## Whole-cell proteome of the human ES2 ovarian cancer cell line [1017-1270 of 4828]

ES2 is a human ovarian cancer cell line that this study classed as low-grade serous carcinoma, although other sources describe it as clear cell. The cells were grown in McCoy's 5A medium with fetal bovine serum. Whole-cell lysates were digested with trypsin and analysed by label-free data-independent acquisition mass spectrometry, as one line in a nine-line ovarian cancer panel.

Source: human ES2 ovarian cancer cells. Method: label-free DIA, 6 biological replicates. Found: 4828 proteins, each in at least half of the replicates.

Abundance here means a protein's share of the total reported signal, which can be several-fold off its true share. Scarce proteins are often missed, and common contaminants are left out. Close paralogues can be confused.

  TMPO (Lamina-associated polypeptide 2, isoform alpha) [P42166]  0.014%
  RAB13 (Ras-related protein Rab-13) [P51153]  0.014%
  ZC3H18 (Zinc finger CCCH domain-containing protein 18) [Q86VM9]  0.014%
  PDCD6 (Programmed cell death protein 6) [O75340]  0.014%
  NMT1 (Glycylpeptide N-tetradecanoyltransferase 1) [P30419]  0.014%
  DDX42 (ATP-dependent RNA helicase DDX42) [Q86XP3]  0.014%
  GALE (UDP-glucose 4-epimerase) [Q14376]  0.014%
  ANXA11 (Annexin A11) [P50995]  0.014%
  OCIAD2 (OCIA domain-containing protein 2) [Q56VL3]  0.014%
  SF3A1 (Splicing factor 3A subunit 1) [Q15459]  0.014%
  HNRNPF (Heterogeneous nuclear ribonucleoprotein F) [P52597]  0.014%
  DBNL (Drebrin-like protein) [Q9UJU6]  0.014%
  MRPL41 (Large ribosomal subunit protein mL41) [Q8IXM3]  0.014%
  PTPA (Serine/threonine-protein phosphatase 2A activator) [Q15257]  0.014%
  STAT1 (Signal transducer and activator of transcription 1-alpha/beta) [P42224]  0.014%
  UBE2D3/UBE2D2 (Ubiquitin-conjugating enzyme E2 D3) [P61077]  0.014%
  UBE2L3 (Ubiquitin-conjugating enzyme E2 L3) [P68036]  0.014%
  TMEM106B (Transmembrane protein 106B) [Q9NUM4]  0.014%
  DPM1 (Dolichol-phosphate mannosyltransferase subunit 1) [O60762]  0.014%
  UQCRFS1 (Cytochrome b-c1 complex subunit Rieske, mitochondrial) [P47985]  0.014%
  NUDCD1 (NudC domain-containing protein 1) [Q96RS6]  0.014%
  UCHL3 (Ubiquitin carboxyl-terminal hydrolase isozyme L3) [P15374]  0.014%
  ME2 (NAD-dependent malic enzyme, mitochondrial) [P23368]  0.014%
  GLS (Glutaminase kidney isoform, mitochondrial) [O94925]  0.014%
  GPX4 (Phospholipid hydroperoxide glutathione peroxidase GPX4) [P36969]  0.014%
  AIMP1 (Aminoacyl tRNA synthase complex-interacting multifunctional protein 1) [Q12904]  0.014%
  ZNRD2 (Protein ZNRD2) [O60232]  0.014%
  EPHA2 (Ephrin type-A receptor 2) [P29317]  0.014%
  GSR (Glutathione reductase, mitochondrial) [P00390]  0.014%
  PRKAR2A (cAMP-dependent protein kinase type II-alpha regulatory subunit) [P13861]  0.014%
  GOT1 (Aspartate aminotransferase, cytoplasmic) [P17174]  0.014%
  ALDH7A1 (Alpha-aminoadipic semialdehyde dehydrogenase) [P49419]  0.014%
  DAD1 (Dolichyl-diphosphooligosaccharide--protein glycosyltransferase subunit DAD1) [P61803]  0.014%
  IDH1 (Isocitrate dehydrogenase [NADP] cytoplasmic) [O75874]  0.014%
  MARS1 (Methionine--tRNA ligase, cytoplasmic) [P56192]  0.014%
  UBE2T (Ubiquitin-conjugating enzyme E2 T) [Q9NPD8]  0.014%
  ARHGEF1 (Rho guanine nucleotide exchange factor 1) [Q92888]  0.014%
  DDX46 (Probable ATP-dependent RNA helicase DDX46) [Q7L014]  0.014%
  RPA1 (Replication protein A 70 kDa DNA-binding subunit) [P27694]  0.014%
  ABCF2 (ATP-binding cassette sub-family F member 2) [Q9UG63]  0.014%
  CNDP2 (Cytosolic non-specific dipeptidase) [Q96KP4]  0.014%
  DDX18 (ATP-dependent RNA helicase DDX18) [Q9NVP1]  0.014%
  LRRC47 (Leucine-rich repeat-containing protein 47) [Q8N1G4]  0.014%
  RFC4 (Replication factor C subunit 4) [P35249]  0.014%
  SEC31A (Protein transport protein Sec31A) [O94979]  0.014%
  MRPL45 (Large ribosomal subunit protein mL45) [Q9BRJ2]  0.014%
  JPT2 (Jupiter microtubule associated homolog 2) [Q9H910]  0.014%
  DNAJC8 (DnaJ homolog subfamily C member 8) [O75937]  0.014%
  GLOD4 (Glyoxalase domain-containing protein 4) [Q9HC38]  0.014%
  PSMD12 (26S proteasome non-ATPase regulatory subunit 12) [O00232]  0.014%
  MBNL1 (Muscleblind-like protein 1) [Q9NR56]  0.014%
  VBP1 (Prefoldin subunit 3) [P61758]  0.014%
  HINT1 (Adenosine 5'-monophosphoramidase HINT1) [P49773]  0.014%
  MTA2 (Metastasis-associated protein MTA2) [O94776]  0.014%
  AHNAK2 (Protein AHNAK2) [Q8IVF2]  0.014%
  ACAT2 (Acetyl-CoA acetyltransferase, cytosolic) [Q9BWD1]  0.014%
  DRG2 (Developmentally-regulated GTP-binding protein 2) [P55039]  0.014%
  RAB14 (Ras-related protein Rab-14) [P61106]  0.014%
  CORO1B (Coronin-1B) [Q9BR76]  0.014%
  SGTA (Small glutamine-rich tetratricopeptide repeat-containing protein alpha) [O43765]  0.014%
  RHEB (GTP-binding protein Rheb) [Q15382]  0.014%
  COPS6 (COP9 signalosome complex subunit 6) [Q7L5N1]  0.014%
  SRSF6 (Serine/arginine-rich splicing factor 6) [Q13247]  0.014%
  FHL2 (Four and a half LIM domains protein 2) [Q14192]  0.013%
  CSNK2A1 (Casein kinase II subunit alpha) [P68400]  0.013%
  NUP205 (Nuclear pore complex protein Nup205) [Q92621]  0.013%
  USP10 (Ubiquitin carboxyl-terminal hydrolase 10) [Q14694]  0.013%
  SMARCA5 (SWI/SNF-related matrix-associated actin-dependent regulator of chromatin subfamily A member 5) [O60264]  0.013%
  ARHGEF2 (Rho guanine nucleotide exchange factor 2) [Q92974]  0.013%
  SNX27 (Sorting nexin-27) [Q96L92]  0.013%
  DHX30 (ATP-dependent RNA helicase DHX30) [Q7L2E3]  0.013%
  LSM8 (U6 snRNA-associated Sm-like protein LSm8) [O95777]  0.013%
  RAB11B (Ras-related protein Rab-11B) [Q15907]  0.013%
  VAV2 (Guanine nucleotide exchange factor VAV2) [P52735]  0.013%
  EIF3J (Eukaryotic translation initiation factor 3 subunit J) [O75822]  0.013%
  EEA1 (Early endosome antigen 1) [Q15075]  0.013%
  ZFPL1 (Zinc finger protein-like 1) [O95159]  0.013%
  AP2M1 (AP-2 complex subunit mu) [Q96CW1]  0.013%
  TMEM167A (Protein kish-A) [Q8TBQ9]  0.013%
  NAA50 (N-alpha-acetyltransferase 50) [Q9GZZ1]  0.013%
  GCSH (Glycine cleavage system H protein, mitochondrial) [P23434]  0.013%
  ANXA7 (Annexin A7) [P20073]  0.013%
  CSK (Tyrosine-protein kinase CSK) [P41240]  0.013%
  YWHAH (14-3-3 protein eta) [Q04917]  0.013%
  TCERG1 (Transcription elongation regulator 1) [O14776]  0.013%
  UGGT1 (UDP-glucose:glycoprotein glucosyltransferase 1) [Q9NYU2]  0.013%
  MRPL17 (Large ribosomal subunit protein bL17m) [Q9NRX2]  0.013%
  NECAP2 (Adaptin ear-binding coat-associated protein 2) [Q9NVZ3]  0.013%
  DLST (Dihydrolipoyllysine-residue succinyltransferase component of 2-oxoglutarate dehydrogenase complex, mitochondrial) [P36957]  0.013%
  NDUFV1 (NADH dehydrogenase [ubiquinone] flavoprotein 1, mitochondrial) [P49821]  0.013%
  S100A11 (Protein S100-A11) [P31949]  0.013%
  ARL1 (ADP-ribosylation factor-like protein 1) [P40616]  0.013%
  RNPEP (Aminopeptidase B) [Q9H4A4]  0.013%
  YBX3 (Y-box-binding protein 3) [P16989]  0.013%
  PDCD4 (Programmed cell death protein 4) [Q53EL6]  0.013%
  POLR1E (DNA-directed RNA polymerase I subunit RPA49) [Q9GZS1]  0.013%
  TRA2A (Transformer-2 protein homolog alpha) [Q13595]  0.013%
  CRYZ (Quinone oxidoreductase) [Q08257]  0.013%
  NPLOC4 (Nuclear protein localization protein 4 homolog) [Q8TAT6]  0.013%
  ACTL6A (Actin-like protein 6A) [O96019]  0.013%
  TMEM43 (Transmembrane protein 43) [Q9BTV4]  0.013%
  PELP1 (Proline-, glutamic acid- and leucine-rich protein 1) [Q8IZL8]  0.013%
  PDHA1 (Pyruvate dehydrogenase E1 component subunit alpha, somatic form, mitochondrial) [P08559]  0.013%
  HEBP1 (Heme-binding protein 1) [Q9NRV9]  0.013%
  TWF1 (Twinfilin-1) [Q12792]  0.013%
  GRSF1 (G-rich sequence factor 1) [Q12849]  0.013%
  HSD17B4 (Peroxisomal multifunctional enzyme type 2) [P51659]  0.013%
  NIP7 (60S ribosome subunit biogenesis protein NIP7 homolog) [Q9Y221]  0.013%
  MTMR2 (Phosphatidylinositol-3,5-bisphosphate 3-phosphatase MTMR2) [Q13614]  0.013%
  ATP5PB (ATP synthase peripheral stalk subunit b, mitochondrial) [P24539]  0.013%
  DYNLRB1 (Dynein light chain roadblock-type 1) [Q9NP97]  0.013%
  TCF25 (Ribosome quality control complex subunit TCF25) [Q9BQ70]  0.013%
  TRAPPC3 (Trafficking protein particle complex subunit 3) [O43617]  0.013%
  IPO4 (Importin-4) [Q8TEX9]  0.013%
  DYNC1LI1 (Cytoplasmic dynein 1 light intermediate chain 1) [Q9Y6G9]  0.013%
  CCAR1 (Cell division cycle and apoptosis regulator protein 1) [Q8IX12]  0.013%
  SRSF10 (Serine/arginine-rich splicing factor 10) [O75494]  0.013%
  CHMP4B (Charged multivesicular body protein 4b) [Q9H444]  0.013%
  GNL2 (Nucleolar GTP-binding protein 2) [Q13823]  0.013%
  RAB33B (Ras-related protein Rab-33B) [Q9H082]  0.013%, seen in 4 of 6
  CCDC6 (Coiled-coil domain-containing protein 6) [Q16204]  0.013%
  NIPBL (Nipped-B-like protein) [Q6KC79]  0.013%
  CPSF7 (Cleavage and polyadenylation specificity factor subunit 7) [Q8N684]  0.013%
  MYBBP1A (Myb-binding protein 1A) [Q9BQG0]  0.013%
  DDX39B (Spliceosome RNA helicase DDX39B) [Q13838]  0.013%
  ATP6V1A (V-type proton ATPase catalytic subunit A) [P38606]  0.013%
  ELAC2 (Zinc phosphodiesterase ELAC protein 2) [Q9BQ52]  0.013%
  DLAT (Dihydrolipoyllysine-residue acetyltransferase component of pyruvate dehydrogenase complex, mitochondrial) [P10515]  0.013%
  RIOX2 (Ribosomal oxygenase 2) [Q8IUF8]  0.013%
  GDI1 (Rab GDP dissociation inhibitor alpha) [P31150]  0.013%
  PLP2 (Proteolipid protein 2) [Q04941]  0.013%
  MYDGF (Myeloid-derived growth factor) [Q969H8]  0.013%
  PSMD5 (26S proteasome non-ATPase regulatory subunit 5) [Q16401]  0.013%
  ATOX1 (Copper transport protein ATOX1) [O00244]  0.013%
  UBXN1 (UBX domain-containing protein 1) [Q04323]  0.013%
  GLUD1/GLUD2 (Glutamate dehydrogenase 1, mitochondrial) [P00367]  0.013%
  DPYSL3 (Dihydropyrimidinase-related protein 3) [Q14195]  0.013%
  SMC3 (Structural maintenance of chromosomes protein 3) [Q9UQE7]  0.013%
  CELF1 (CUGBP Elav-like family member 1) [Q92879]  0.013%
  SFXN1 (Sideroflexin-1) [Q9H9B4]  0.013%
  WBP2 (WW domain-binding protein 2) [Q969T9]  0.013%
  BPNT2 (Golgi-resident adenosine 3',5'-bisphosphate 3'-phosphatase) [Q9NX62]  0.013%
  SF3B6 (Splicing factor 3B subunit 6) [Q9Y3B4]  0.013%
  REXO2 (Oligoribonuclease, mitochondrial) [Q9Y3B8]  0.012%
  GPS1 (COP9 signalosome complex subunit 1) [Q13098]  0.012%
  NUP214 (Nuclear pore complex protein Nup214) [P35658]  0.012%
  LANCL1 (Glutathione S-transferase LANCL1) [O43813]  0.012%
  COPG1 (Coatomer subunit gamma-1) [Q9Y678]  0.012%
  CARM1 (Histone-arginine methyltransferase CARM1) [Q86X55]  0.012%
  ERO1A (ERO1-like protein alpha) [Q96HE7]  0.012%
  DHFR (Dihydrofolate reductase) [P00374]  0.012%
  ARHGAP29 (Rho GTPase-activating protein 29) [Q52LW3]  0.012%
  RANBP3 (Ran-binding protein 3) [Q9H6Z4]  0.012%
  PDCD5 (Programmed cell death protein 5) [O14737]  0.012%
  PPM1G (Protein phosphatase 1G) [O15355]  0.012%
  TMED10 (Transmembrane emp24 domain-containing protein 10) [P49755]  0.012%
  GSPT1/GSPT2 (Eukaryotic peptide chain release factor GTP-binding subunit ERF3A) [P15170]  0.012%
  AGPS (Alkyldihydroxyacetonephosphate synthase, peroxisomal) [O00116]  0.012%
  GET3 (ATPase GET3) [O43681]  0.012%
  MAVS (Mitochondrial antiviral-signaling protein) [Q7Z434]  0.012%
  ETFA (Electron transfer flavoprotein subunit alpha, mitochondrial) [P13804]  0.012%
  PGP (Glycerol-3-phosphate phosphatase) [A6NDG6]  0.012%
  ATG3 (Ubiquitin-like-conjugating enzyme ATG3) [Q9NT62]  0.012%
  LETM1 (Mitochondrial proton/calcium exchanger protein) [O95202]  0.012%
  DNAJA3 (DnaJ homolog subfamily A member 3, mitochondrial) [Q96EY1]  0.012%
  UBA2 (SUMO-activating enzyme subunit 2) [Q9UBT2]  0.012%
  HPCAL1 (Hippocalcin-like protein 1) [P37235]  0.012%
  EXOSC9 (Exosome complex component RRP45) [Q06265]  0.012%
  MRPS23 (Small ribosomal subunit protein mS23) [Q9Y3D9]  0.012%
  KPNA6 (Importin subunit alpha-7) [O60684]  0.012%
  CLNS1A (Methylosome subunit pICln) [P54105]  0.012%
  ALCAM (CD166 antigen) [Q13740]  0.012%
  GNB2 (Guanine nucleotide-binding protein G(I)/G(S)/G(T) subunit beta-2) [P62879]  0.012%
  YTHDF3 (YTH domain-containing family protein 3) [Q7Z739]  0.012%
  SNW1 (SNW domain-containing protein 1) [Q13573]  0.012%
  HYOU1 (Hypoxia up-regulated protein 1) [Q9Y4L1]  0.012%
  PPIF (Peptidyl-prolyl cis-trans isomerase F, mitochondrial) [P30405]  0.012%
  PIN1 (Peptidyl-prolyl cis-trans isomerase NIMA-interacting 1) [Q13526]  0.012%
  GOLGA4 (Golgin subfamily A member 4) [Q13439]  0.012%
  ECHS1 (Enoyl-CoA hydratase, mitochondrial) [P30084]  0.012%
  PIK3C2A (Phosphatidylinositol 4-phosphate 3-kinase C2 domain-containing subunit alpha) [O00443]  0.012%
  MYO6 (Unconventional myosin-VI) [Q9UM54]  0.012%
  ACO1 (Cytoplasmic aconitate hydratase) [P21399]  0.012%
  YAP1 (Transcriptional coactivator YAP1) [P46937]  0.012%
  RDX (Radixin) [P35241]  0.012%
  NCK1 (SH2/SH3 adapter protein NCK1) [P16333]  0.012%
  PPID (Peptidyl-prolyl cis-trans isomerase D) [Q08752]  0.012%
  CRKL (Crk-like protein) [P46109]  0.012%
  CEBPZ (CCAAT/enhancer-binding protein zeta) [Q03701]  0.012%
  RSU1 (Ras suppressor protein 1) [Q15404]  0.012%
  BOP1 (Ribosome biogenesis protein BOP1) [Q14137]  0.012%
  CWF19L1 (CWF19-like protein 1) [Q69YN2]  0.012%
  PRAF2 (PRA1 family protein 2) [O60831]  0.012%
  MAIP1 (m-AAA protease-interacting protein 1, mitochondrial) [Q8WWC4]  0.012%
  PFDN6 (Prefoldin subunit 6) [O15212]  0.012%
  PBK (Lymphokine-activated killer T-cell-originated protein kinase) [Q96KB5]  0.012%
  RBM3 (RNA-binding protein 3) [P98179]  0.012%
  GPD2 (Glycerol-3-phosphate dehydrogenase, mitochondrial) [P43304]  0.012%
  WDR36 (WD repeat-containing protein 36) [Q8NI36]  0.012%
  TOR1AIP1 (Torsin-1A-interacting protein 1) [Q5JTV8]  0.012%
  PSMB3 (Proteasome subunit beta type-3) [P49720]  0.012%
  PLPBP (Pyridoxal phosphate homeostasis protein) [O94903]  0.012%
  HERC4 (Probable E3 ubiquitin-protein ligase HERC4) [Q5GLZ8]  0.012%
  TJP2 (Tight junction protein 2) [Q9UDY2]  0.012%
  PYCR1 (Pyrroline-5-carboxylate reductase 1, mitochondrial) [P32322]  0.012%
  BCLAF1 (Bcl-2-associated transcription factor 1) [Q9NYF8]  0.012%
  TPP2 (Tripeptidyl-peptidase 2) [P29144]  0.012%
  ATP6V1E1 (V-type proton ATPase subunit E 1) [P36543]  0.012%
  ARL8A/ARL8B (ADP-ribosylation factor-like protein 8A) [Q96BM9]  0.012%
  PYCR2 (Pyrroline-5-carboxylate reductase 2) [Q96C36]  0.012%
  NUP37 (Nucleoporin Nup37) [Q8NFH4]  0.012%
  AFAP1 (Actin filament-associated protein 1) [Q8N556]  0.012%
  FERMT2 (Fermitin family homolog 2) [Q96AC1]  0.012%
  MGST1 (Microsomal glutathione S-transferase 1) [P10620]  0.012%
  TMOD3 (Tropomodulin-3) [Q9NYL9]  0.012%
  UTP4 (U3 small nucleolar RNA-associated protein 4 homolog) [Q969X6]  0.012%
  THOP1 (Thimet oligopeptidase) [P52888]  0.012%
  STAU1 (Double-stranded RNA-binding protein Staufen homolog 1) [O95793]  0.012%
  RBBP7 (Histone-binding protein RBBP7) [Q16576]  0.012%
  AGK (Acylglycerol kinase, mitochondrial) [Q53H12]  0.012%
  TSR1 (Pre-rRNA-processing protein TSR1 homolog) [Q2NL82]  0.012%
  TBL3 (Transducin beta-like protein 3) [Q12788]  0.012%
  USP7 (Ubiquitin carboxyl-terminal hydrolase 7) [Q93009]  0.012%
  UBE2Z (Ubiquitin-conjugating enzyme E2 Z) [Q9H832]  0.011%
  AKR1A1 (Aldo-keto reductase family 1 member A1) [P14550]  0.011%
  MYCBP (c-Myc-binding protein) [Q99417]  0.011%
  USP9X (Ubiquitin carboxyl-terminal hydrolase 9X) [Q93008]  0.011%
  SEC24C (Protein transport protein Sec24C) [P53992]  0.011%
  GAPVD1 (GTPase-activating protein and VPS9 domain-containing protein 1) [Q14C86]  0.011%
  KIF11 (Kinesin-like protein KIF11) [P52732]  0.011%
  RIC8A (Chaperone Ric-8A) [Q9NPQ8]  0.011%
  DKC1 (H/ACA ribonucleoprotein complex subunit DKC1) [O60832]  0.011%
  LIN7C (Protein lin-7 homolog C) [Q9NUP9]  0.011%
  TYMS (Thymidylate synthase) [P04818]  0.011%
  SRRT (Serrate RNA effector molecule homolog) [Q9BXP5]  0.011%
  OSTF1 (Osteoclast-stimulating factor 1) [Q92882]  0.011%
  IARS2 (Isoleucine--tRNA ligase, mitochondrial) [Q9NSE4]  0.011%
  ATP1B3 (Sodium/potassium-transporting ATPase subunit beta-3) [P54709]  0.011%
  TAF15 (TATA-binding protein-associated factor 2N) [Q92804]  0.011%
  DERL1 (Derlin-1) [Q9BUN8]  0.011%
  EBNA1BP2 (Probable rRNA-processing protein EBP2) [Q99848]  0.011%
  DNMT1 (DNA (cytosine-5)-methyltransferase 1) [P26358]  0.011%
  WDR12 (Ribosome biogenesis protein WDR12) [Q9GZL7]  0.011%
  NSFL1C (NSFL1 cofactor p47) [Q9UNZ2]  0.011%
  ALDH9A1 (4-trimethylaminobutyraldehyde dehydrogenase) [P49189]  0.011%
  UFC1 (Ubiquitin-fold modifier-conjugating enzyme 1) [Q9Y3C8]  0.011%
  MSH2 (DNA mismatch repair protein Msh2) [P43246]  0.011%
  CDC42 (Cell division control protein 42 homolog) [P60953]  0.011%
  NOP53 (Ribosome biogenesis protein NOP53) [Q9NZM5]  0.011%
  POR (NADPH--cytochrome P450 reductase) [P16435]  0.011%
  RBX1 (E3 ubiquitin-protein ligase RBX1) [P62877]  0.011%
  NOC2L (Nucleolar complex protein 2 homolog) [Q9Y3T9]  0.011%
  PSME4 (Proteasome activator complex subunit 4) [Q14997]  0.011%
  CRTAP (Cartilage-associated protein) [O75718]  0.011%